## Hydrophobic metabolites in raw sweet basil (Ocimum basilicum) leaves

Fresh sweet basil from grocery stores was chopped, freeze-dried and ground to powder. Non-polar compounds were measured by reversed-phase liquid chromatography–mass spectrometry in positive ion mode.

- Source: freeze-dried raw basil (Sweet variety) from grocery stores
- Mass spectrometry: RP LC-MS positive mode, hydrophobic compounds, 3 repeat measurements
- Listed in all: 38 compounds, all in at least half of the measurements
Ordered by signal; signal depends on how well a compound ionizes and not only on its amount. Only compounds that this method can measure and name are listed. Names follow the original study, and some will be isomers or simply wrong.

| name | found in |
| --- | --- |
| Pheophytin a | 3/3 |
| MGDG 18:3_18:3 (tentative) | 3/3 |
| Carotene diol | 3/3 |
| DGDG 18:3_18:3 | 3/3 |
| alpha-Tocopherol | 3/3 |
| MGDG 18:2/18:3 (tentative) | 3/3 |
| DGDG 16:0/18:3 | 3/3 |
| 5-Hydroxy-6,7,4'-trimethoxyflavone | 3/3 |
| MGDG 16:0_18:3 (tentative) | 3/3 |
| MGMG 18:3 (tentative) | 3/3 |
| beta-Sitosterol | 3/3 |
| MGDG 18:2_18:2 (tentative) | 3/3 |
| PG 16:1_18:3 (tentative) | 3/3 |
| Oleanolic acid | 3/3 |
| gamma-Tocopherol or beta-Tocopherol | 3/3 |
| DGDG 18:2/18:3 (tentative) | 3/3 |
| DGDG 16:0/18:2 (tentative) | 3/3 |
| PA 16:0_18:3 (tentative) | 3/3 |
| MGDG 16:0_18:2 (tentative) | 3/3 |
| PA 18:2_18:3 (tentative) | 3/3 |
| PA 18:3_18:3 (tentative) | 3/3 |
| PG 16:0_18:2 | 3/3 |
| Pheophorbide A | 3/3 |
| DGDG 18:2_18:2 (tentative) | 3/3 |
| Stigmastadienone | 3/3 |
| PA 18:2_18:2 (tentative) | 3/3 |
| DGMG 18:3 (tentative) | 3/3 |
| PA 16:0_18:2 (tentative) | 3/3 |
| Campesterol | 3/3 |
| Dehydrophytosphingosine (tentative) | 3/3 |
| Stigmasterol | 3/3 |
| Linolenoyl ethanolamide | 3/3 |
| Heme | 3/3 |
| LPA 16:0 | 3/3 |
| LPA 18:3 (tentative) | 3/3 |
| Sphinganine | 3/3 |
| Vitamin K1 | 2/3 |
| Cer 18:0;O3/16:0 | 2/3 |

The top of the list reflects chloroplasts. Pheophytin a, a magnesium-free chlorophyll derivative, is the largest signal, followed by linolenate-rich galactolipids (MGDG and DGDG 18:3_18:3) and a carotenoid diol. The methoxylated flavone 5-hydroxy-6,7,4'-trimethoxyflavone is also among the leading signals, and Vitamin K1 (phylloquinone) is detected at low intensity.